rpoD (RNA polymerase sigma factor RpoD), Rhizobium favelukesii

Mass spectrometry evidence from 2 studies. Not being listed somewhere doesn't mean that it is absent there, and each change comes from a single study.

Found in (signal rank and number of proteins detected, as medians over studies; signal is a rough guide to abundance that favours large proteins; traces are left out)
• cultured cells [no. 280 of 3300 (1 study)]

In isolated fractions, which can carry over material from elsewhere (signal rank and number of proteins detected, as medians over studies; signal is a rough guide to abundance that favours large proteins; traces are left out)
• cultured cells, membranes [no. 87 of 2800 (1 study)]
• cultured cells, cytosol [no. 470 of 1800 (1 study)]